Protein abundance in a complete tryptic digest of human Jurkat T-cell lysate (1 to 235 of 6841)

Jurkat is a human T-cell leukaemia line widely used as a model of T lymphocytes. Here a lysate of untreated Jurkat cells was fully digested with trypsin and the proteins were quantified. This gives a baseline proteome for a limited-proteolysis method that finds the proteins a ligand binds by detecting local changes in their stability.

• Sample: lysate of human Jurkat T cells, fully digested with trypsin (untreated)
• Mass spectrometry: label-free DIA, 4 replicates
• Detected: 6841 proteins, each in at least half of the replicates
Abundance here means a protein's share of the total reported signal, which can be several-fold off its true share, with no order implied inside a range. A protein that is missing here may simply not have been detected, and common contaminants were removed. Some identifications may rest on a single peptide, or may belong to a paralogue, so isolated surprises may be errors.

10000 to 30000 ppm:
{"gene_name": "ACTB", "protein": "Actin, cytoplasmic 1"}
{"gene_name": "EEF1A1", "protein": "Elongation factor 1-alpha 1"}
{"gene_name": "GAPDH", "protein": "Glyceraldehyde-3-phosphate dehydrogenase"}
{"gene_name": "H4C1", "protein": "Histone H4"}
{"gene_name": "LDHB", "protein": "L-lactate dehydrogenase B chain"}
{"gene_name": "MIF", "protein": "Macrophage migration inhibitory factor"}
{"gene_name": "PFN1", "protein": "Profilin-1"}
{"gene_name": "PPIA", "protein": "Peptidyl-prolyl cis-trans isomerase A"}
{"gene_name": "TUBA1B", "protein": "Tubulin alpha-1B chain"}
{"gene_name": "TUBB4B", "protein": "Tubulin beta-4B chain"}

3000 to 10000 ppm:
{"gene": "ANP32A", "protein": "Acidic leucine-rich nuclear phosphoprotein 32 family member A"}
{"gene": "CFL1", "protein": "Cofilin-1"}
{"gene": "CORO1A", "protein": "Coronin-1A"}
{"gene": "ENO1", "protein": "Alpha-enolase"}
{"gene": "FABP5", "protein": "Fatty acid-binding protein 5"}
{"gene": "GSTP1", "protein": "Glutathione S-transferase P"}
{"gene": "H2BC12/H2BC12L/H2BC5/…", "protein": "Histone H2B type 1-K"}
{"gene": "HNRNPK", "protein": "Heterogeneous nuclear ribonucleoprotein K"}
{"gene": "HSP90AA1", "protein": "Heat shock protein HSP 90-alpha"}
{"gene": "HSP90AB1", "protein": "Heat shock protein HSP 90-beta"}
{"gene": "HSPA8", "protein": "Heat shock cognate 71 kDa protein"}
{"gene": "LCP1", "protein": "Plastin-2"}
{"gene": "LDHA", "protein": "L-lactate dehydrogenase A chain"}
{"gene": "MSN", "protein": "Moesin"}
{"gene": "NME2", "protein": "Nucleoside diphosphate kinase B"}
{"gene": "PHGDH", "protein": "D-3-phosphoglycerate dehydrogenase"}
{"gene": "PKM", "protein": "Pyruvate kinase PKM"}
{"gene": "PRDX1", "protein": "Peroxiredoxin-1"}
{"gene": "RAN", "protein": "GTP-binding nuclear protein Ran"}
{"gene": "RDX", "protein": "Radixin"}
{"gene": "RPS18", "protein": "Small ribosomal subunit protein uS13"}
{"gene": "STMN1", "protein": "Stathmin"}
{"gene": "TUBB", "protein": "Tubulin beta chain"}
{"gene": "TUBB2A", "protein": "Tubulin beta-2A chain"}
{"gene": "YWHAB", "protein": "14-3-3 protein beta/alpha"}
{"gene": "YWHAZ", "protein": "14-3-3 protein zeta/delta"}

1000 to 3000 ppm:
{"symbol": "ACOT7", "protein": "Cytosolic acyl coenzyme A thioester hydrolase"}
{"symbol": "ACTN1", "protein": "Alpha-actinin-1"}
{"symbol": "ADA", "protein": "Adenosine deaminase"}
{"symbol": "ADH5", "protein": "Alcohol dehydrogenase class-3"}
{"symbol": "AHCY", "protein": "Adenosylhomocysteinase"}
{"symbol": "ALDOA", "protein": "Fructose-bisphosphate aldolase A"}
{"symbol": "ANP32B", "protein": "Acidic leucine-rich nuclear phosphoprotein 32 family member B"}
{"symbol": "ANP32D", "protein": "Acidic leucine-rich nuclear phosphoprotein 32 family member D"}
{"symbol": "ANXA6", "protein": "Annexin A6"}
{"symbol": "APRT", "protein": "Adenine phosphoribosyltransferase"}
{"symbol": "ARHGDIB", "protein": "Rho GDP-dissociation inhibitor 2"}
{"symbol": "ATIC", "protein": "Bifunctional purine biosynthesis protein ATIC"}
{"symbol": "CACYBP", "protein": "Calcyclin-binding protein"}
{"symbol": "CALM1/CALM2/CALM3", "protein": "Calmodulin-1"}
{"symbol": "CAPZA1", "protein": "F-actin-capping protein subunit alpha-1"}
{"symbol": "CAPZB", "protein": "F-actin-capping protein subunit beta"}
{"symbol": "CCT2", "protein": "T-complex protein 1 subunit beta"}
{"symbol": "CCT3", "protein": "T-complex protein 1 subunit gamma"}
{"symbol": "CCT4", "protein": "T-complex protein 1 subunit delta"}
{"symbol": "CCT5", "protein": "T-complex protein 1 subunit epsilon"}
{"symbol": "CCT6A", "protein": "T-complex protein 1 subunit zeta"}
{"symbol": "CCT7", "protein": "T-complex protein 1 subunit eta"}
{"symbol": "CCT8", "protein": "T-complex protein 1 subunit theta"}
{"symbol": "CLIC1", "protein": "Chloride intracellular channel protein 1"}
{"symbol": "CORO1B", "protein": "Coronin-1B"}
{"symbol": "DDX39A", "protein": "ATP-dependent RNA helicase DDX39A"}
{"symbol": "DDX5", "protein": "Probable ATP-dependent RNA helicase DDX5"}
{"symbol": "EEF1B2", "protein": "Elongation factor 1-beta"}
{"symbol": "EEF1D", "protein": "Elongation factor 1-delta"}
{"symbol": "EEF1G", "protein": "Elongation factor 1-gamma"}
{"symbol": "EEF2", "protein": "Elongation factor 2"}
{"symbol": "EIF4A1", "protein": "Eukaryotic initiation factor 4A-I"}
{"symbol": "EIF5A", "protein": "Eukaryotic translation initiation factor 5A-1"}
{"symbol": "ENO3", "protein": "Beta-enolase"}
{"symbol": "ESD", "protein": "S-formylglutathione hydrolase"}
{"symbol": "FAU", "protein": "Ubiquitin-like FUBI-ribosomal protein eS30 fusion protein"}
{"symbol": "GARS1", "protein": "Glycine--tRNA ligase"}
{"symbol": "GDI2", "protein": "Rab GDP dissociation inhibitor beta"}
{"symbol": "GPI", "protein": "Glucose-6-phosphate isomerase"}
{"symbol": "GSTO1", "protein": "Glutathione S-transferase omega-1"}
{"symbol": "H1-2", "protein": "Histone H1.2"}
{"symbol": "H1-5", "protein": "Histone H1.5"}
{"symbol": "H3-3A", "protein": "Histone H3.3"}
{"symbol": "HMGB1", "protein": "High mobility group protein B1"}
{"symbol": "HNRNPA1", "protein": "Heterogeneous nuclear ribonucleoprotein A1"}
{"symbol": "HNRNPA2B1", "protein": "Heterogeneous nuclear ribonucleoproteins A2/B1"}
{"symbol": "HNRNPD", "protein": "Heterogeneous nuclear ribonucleoprotein D0"}
{"symbol": "HSPA2", "protein": "Heat shock-related 70 kDa protein 2"}
{"symbol": "HSPD1", "protein": "60 kDa heat shock protein, mitochondrial"}
{"symbol": "HSPE1", "protein": "10 kDa heat shock protein, mitochondrial"}
{"symbol": "IDH2", "protein": "Isocitrate dehydrogenase [NADP], mitochondrial"}
{"symbol": "KHSRP", "protein": "Far upstream element-binding protein 2"}
{"symbol": "MDH2", "protein": "Malate dehydrogenase, mitochondrial"}
{"symbol": "MTHFD1", "protein": "C-1-tetrahydrofolate synthase, cytoplasmic"}
{"symbol": "MYH10", "protein": "Myosin-10"}
{"symbol": "MYH9", "protein": "Myosin-9"}
{"symbol": "MYL12B/MYL12A", "protein": "Myosin regulatory light chain 12B"}
{"symbol": "MYL6", "protein": "Myosin light polypeptide 6"}
{"symbol": "MYL9", "protein": "Myosin regulatory light polypeptide 9"}
{"symbol": "NASP", "protein": "Nuclear autoantigenic sperm protein"}
{"symbol": "NCL", "protein": "Nucleolin"}
{"symbol": "NME1", "protein": "Nucleoside diphosphate kinase A"}
{"symbol": "NPM1", "protein": "Nucleophosmin"}
{"symbol": "NUDC", "protein": "Nuclear migration protein nudC"}
{"symbol": "PA2G4", "protein": "Proliferation-associated protein 2G4"}
{"symbol": "PAFAH1B3", "protein": "Platelet-activating factor acetylhydrolase IB subunit alpha1"}
{"symbol": "PAICS", "protein": "Bifunctional phosphoribosylaminoimidazole carboxylase/phosphoribosylaminoimidazole succinocarboxamide synthetase"}
{"symbol": "PARK7", "protein": "Parkinson disease protein 7"}
{"symbol": "PCBP2", "protein": "Poly(rC)-binding protein 2"}
{"symbol": "PCNA", "protein": "Proliferating cell nuclear antigen"}
{"symbol": "PEBP1", "protein": "Phosphatidylethanolamine-binding protein 1"}
{"symbol": "PGD", "protein": "6-phosphogluconate dehydrogenase, decarboxylating"}
{"symbol": "PGK1", "protein": "Phosphoglycerate kinase 1"}
{"symbol": "PNP", "protein": "Purine nucleoside phosphorylase"}
{"symbol": "PRDX6", "protein": "Peroxiredoxin-6"}
{"symbol": "PSAP", "protein": "Prosaposin"}
{"symbol": "PSAT1", "protein": "Phosphoserine aminotransferase"}
{"symbol": "PSMA8", "protein": "Proteasome subunit alpha-type 8"}
{"symbol": "PSMB2", "protein": "Proteasome subunit beta type-2"}
{"symbol": "PSME1", "protein": "Proteasome activator complex subunit 1"}
{"symbol": "PTGES3", "protein": "Prostaglandin E synthase 3"}
{"symbol": "RAC1", "protein": "Ras-related C3 botulinum toxin substrate 1"}
{"symbol": "RACK1", "protein": "Small ribosomal subunit protein RACK1"}
{"symbol": "RBBP4", "protein": "Histone-binding protein RBBP4"}
{"symbol": "RCC2", "protein": "Protein RCC2"}
{"symbol": "RHOC", "protein": "Rho-related GTP-binding protein RhoC"}
{"symbol": "RPL11", "protein": "Large ribosomal subunit protein uL5"}
{"symbol": "RPL12", "protein": "Large ribosomal subunit protein uL11"}
{"symbol": "RPL13", "protein": "Large ribosomal subunit protein eL13"}
{"symbol": "RPL13A", "protein": "Large ribosomal subunit protein uL13"}
{"symbol": "RPL14", "protein": "Large ribosomal subunit protein eL14"}
{"symbol": "RPL18", "protein": "Large ribosomal subunit protein eL18"}
{"symbol": "RPL22", "protein": "Large ribosomal subunit protein eL22"}
{"symbol": "RPL27A", "protein": "Large ribosomal subunit protein uL15"}
{"symbol": "RPL6", "protein": "Large ribosomal subunit protein eL6"}
{"symbol": "RPL7", "protein": "Large ribosomal subunit protein uL30"}
{"symbol": "RPLP0", "protein": "Large ribosomal subunit protein uL10"}
{"symbol": "RPS10", "protein": "Small ribosomal subunit protein eS10"}
{"symbol": "RPS12", "protein": "Small ribosomal subunit protein eS12"}
{"symbol": "RPS13", "protein": "Small ribosomal subunit protein uS15"}
{"symbol": "RPS16", "protein": "Small ribosomal subunit protein uS9"}
{"symbol": "RPS20", "protein": "Small ribosomal subunit protein uS10"}
{"symbol": "RPS25", "protein": "Small ribosomal subunit protein eS25"}
{"symbol": "RPS27A", "protein": "Ubiquitin-ribosomal protein eS31 fusion protein"}
{"symbol": "RPS3", "protein": "Small ribosomal subunit protein uS3"}
{"symbol": "RPS3A", "protein": "Small ribosomal subunit protein eS1"}
{"symbol": "RPS4X", "protein": "Small ribosomal subunit protein eS4, X isoform"}
{"symbol": "RPS6", "protein": "Small ribosomal subunit protein eS6"}
{"symbol": "RPS7", "protein": "Small ribosomal subunit protein eS7"}
{"symbol": "RPS8", "protein": "Small ribosomal subunit protein eS8"}
{"symbol": "RPS9", "protein": "Small ribosomal subunit protein uS4"}
{"symbol": "RPSA", "protein": "Small ribosomal subunit protein uS2"}
{"symbol": "SET", "protein": "Protein SET"}
{"symbol": "SOD1", "protein": "Superoxide dismutase [Cu-Zn]"}
{"symbol": "STIP1", "protein": "Stress-induced-phosphoprotein 1"}
{"symbol": "SUB1", "protein": "Activated RNA polymerase II transcriptional coactivator p15"}
{"symbol": "TALDO1", "protein": "Transaldolase"}
{"symbol": "TBCA", "protein": "Tubulin-specific chaperone A"}
{"symbol": "TCP1", "protein": "T-complex protein 1 subunit alpha"}
{"symbol": "TKT", "protein": "Transketolase"}
{"symbol": "TMSB4X", "protein": "Thymosin beta-4"}
{"symbol": "TNFAIP3", "protein": "Tumor necrosis factor alpha-induced protein 3"}
{"symbol": "TPI1", "protein": "Triosephosphate isomerase"}
{"symbol": "TPM3", "protein": "Tropomyosin alpha-3 chain"}
{"symbol": "TUBA3C", "protein": "Tubulin alpha-3C/D chain"}
{"symbol": "TXN", "protein": "Thioredoxin"}
{"symbol": "UBA1", "protein": "Ubiquitin-like modifier-activating enzyme 1"}
{"symbol": "VAT1", "protein": "Synaptic vesicle membrane protein VAT-1 homolog"}
{"symbol": "VCP", "protein": "Transitional endoplasmic reticulum ATPase"}
{"symbol": "WDR1", "protein": "WD repeat-containing protein 1"}
{"symbol": "XRCC5", "protein": "X-ray repair cross-complementing protein 5"}
{"symbol": "XRCC6", "protein": "X-ray repair cross-complementing protein 6"}
{"symbol": "YWHAE", "protein": "14-3-3 protein epsilon"}
{"symbol": "YWHAQ", "protein": "14-3-3 protein theta"}
{"symbol": "ZNF324/ZNF324B", "protein": "Zinc finger protein 324A"}

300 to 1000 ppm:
{"gene_name": "AARS1", "name": "Alanine--tRNA ligase, cytoplasmic"}
{"gene_name": "APEX1", "name": "DNA repair nuclease/redox regulator APEX1"}
{"gene_name": "ARHGDIA", "name": "Rho GDP-dissociation inhibitor 1"}
{"gene_name": "ARPC4", "name": "Actin-related protein 2/3 complex subunit 4"}
{"gene_name": "ASS1", "name": "Argininosuccinate synthase"}
{"gene_name": "ATP5F1A", "name": "ATP synthase F(1) complex subunit alpha, mitochondrial"}
{"gene_name": "CAPG", "name": "Macrophage-capping protein"}
{"gene_name": "CLTC", "name": "Clathrin heavy chain 1"}
{"gene_name": "CTNNA1", "name": "Catenin alpha-1"}
{"gene_name": "CTPS1", "name": "CTP synthase 1"}
{"gene_name": "DARS1", "name": "Aspartate--tRNA ligase, cytoplasmic"}
{"gene_name": "DUT", "name": "Deoxyuridine 5'-triphosphate nucleotidohydrolase, mitochondrial"}
{"gene_name": "FKBP4", "name": "Peptidyl-prolyl cis-trans isomerase FKBP4"}
{"gene_name": "GLO1", "name": "Lactoylglutathione lyase"}
{"gene_name": "HMGB2", "name": "High mobility group protein B2"}
{"gene_name": "HNRNPM", "name": "Heterogeneous nuclear ribonucleoprotein M"}
{"gene_name": "HNRNPU", "name": "Heterogeneous nuclear ribonucleoprotein U"}
{"gene_name": "ILF3", "name": "Interleukin enhancer-binding factor 3"}
{"gene_name": "IMPDH2", "name": "Inosine-5'-monophosphate dehydrogenase 2"}
{"gene_name": "LSM3", "name": "U6 snRNA-associated Sm-like protein LSm3"}
{"gene_name": "MAT2A", "name": "S-adenosylmethionine synthase isoform type-2"}
{"gene_name": "MCM2", "name": "DNA replication licensing factor MCM2"}
{"gene_name": "MCM3", "name": "DNA replication licensing factor MCM3"}
{"gene_name": "MCM6", "name": "DNA replication licensing factor MCM6"}
{"gene_name": "MDH1", "name": "Malate dehydrogenase, cytoplasmic"}
{"gene_name": "MYL6B", "name": "Myosin light chain 6B"}
{"gene_name": "NONO", "name": "Non-POU domain-containing octamer-binding protein"}
{"gene_name": "PGAM1", "name": "Phosphoglycerate mutase 1"}
{"gene_name": "PPA1", "name": "Inorganic pyrophosphatase"}
{"gene_name": "PPP2CA", "name": "Serine/threonine-protein phosphatase 2A catalytic subunit alpha isoform"}
{"gene_name": "PRDX3", "name": "Thioredoxin-dependent peroxide reductase, mitochondrial"}
{"gene_name": "PRDX5", "name": "Peroxiredoxin-5, mitochondrial"}
{"gene_name": "PSMA1", "name": "Proteasome subunit alpha type-1"}
{"gene_name": "PSMA3", "name": "Proteasome subunit alpha type-3"}
{"gene_name": "PSMA4", "name": "Proteasome subunit alpha type-4"}
{"gene_name": "PSMA7", "name": "Proteasome subunit alpha type-7"}
{"gene_name": "PTBP1", "name": "Polypyrimidine tract-binding protein 1"}
{"gene_name": "RANBP1", "name": "Ran-specific GTPase-activating protein"}
{"gene_name": "RPL10A", "name": "Large ribosomal subunit protein uL1"}
{"gene_name": "RPL18A", "name": "Large ribosomal subunit protein eL20"}
{"gene_name": "RPL26", "name": "Large ribosomal subunit protein uL24"}
{"gene_name": "RPL27", "name": "Large ribosomal subunit protein eL27"}
{"gene_name": "RPL30", "name": "Large ribosomal subunit protein eL30"}
{"gene_name": "RPL31", "name": "Large ribosomal subunit protein eL31"}
{"gene_name": "RPL32", "name": "Large ribosomal subunit protein eL32"}
{"gene_name": "RPL35", "name": "Large ribosomal subunit protein uL29"}
{"gene_name": "RPL4", "name": "Large ribosomal subunit protein uL4"}
{"gene_name": "RPL7A", "name": "Large ribosomal subunit protein eL8"}
{"gene_name": "RPL8", "name": "Large ribosomal subunit protein uL2"}
{"gene_name": "RPL9", "name": "Large ribosomal subunit protein uL6"}
{"gene_name": "RPLP2", "name": "Large ribosomal subunit protein P2"}
{"gene_name": "RPS14", "name": "Small ribosomal subunit protein uS11"}
{"gene_name": "RPS15A", "name": "Small ribosomal subunit protein uS8"}
{"gene_name": "RPS19", "name": "Small ribosomal subunit protein eS19"}
{"gene_name": "RPS2", "name": "Small ribosomal subunit protein uS5"}
{"gene_name": "RPS28", "name": "Small ribosomal subunit protein eS28"}
{"gene_name": "SNRPB", "name": "Small nuclear ribonucleoprotein-associated proteins B and B'"}
{"gene_name": "SNRPD2", "name": "Small nuclear ribonucleoprotein Sm D2"}
{"gene_name": "SNRPD3", "name": "Small nuclear ribonucleoprotein Sm D3"}
{"gene_name": "SYNCRIP", "name": "Heterogeneous nuclear ribonucleoprotein Q"}
{"gene_name": "TAGLN2", "name": "Transgelin-2"}
{"gene_name": "UBE2V1", "name": "Ubiquitin-conjugating enzyme E2 variant 1"}
{"gene_name": "YARS1", "name": "Tyrosine--tRNA ligase, cytoplasmic"}
{"gene_name": "YWHAG", "name": "14-3-3 protein gamma"}

The top of the list includes glycolytic enzymes (GAPDH, PKM, ENO1, LDHA, LDHB), cytoskeletal proteins (actin, tubulins, profilin, cofilin) and histones, as expected for a cultured cell line. Leukocyte proteins such as plastin-2 (LCP1) and coronin-1A rank highly, consistent with a haematopoietic origin.